**Schizosaccharomyces pombe ubp7 Probable ubiquitin carboxyl-terminal hydrolase 7**

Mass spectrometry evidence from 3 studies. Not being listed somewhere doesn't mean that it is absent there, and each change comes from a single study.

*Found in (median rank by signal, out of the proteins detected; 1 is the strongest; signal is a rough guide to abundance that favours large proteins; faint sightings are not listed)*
  cultured cells  no. 1600 of 2400 (1 study)

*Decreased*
  phosphate-free medium for 12 h vs before starvation, in Schizosaccharomyces pombe whole-cell lysates: 1.3x
  phosphate-free medium for 24 h vs before starvation, in Schizosaccharomyces pombe whole-cell lysates: 1.9x
  phosphate starvation for 12 h vs phosphate-replete medium, in culture medium of Schizosaccharomyces pombe cells grown in defined synthetic medium for 12 h: 1.7x (n=3)